== Mesocricetus auratus Wolframin (Wfs1) ==

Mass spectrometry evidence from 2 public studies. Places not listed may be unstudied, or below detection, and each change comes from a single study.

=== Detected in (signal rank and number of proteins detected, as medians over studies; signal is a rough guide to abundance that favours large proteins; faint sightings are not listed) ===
BHK-21 cells | no. 1000 of 7000 (1 study)
inferior colliculus | no. 2400 of 5000 (1 study)

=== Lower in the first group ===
4 °C cold exposure vs 37 °C — hamster BHK-21 fibroblast cells — 1.3x (n=4)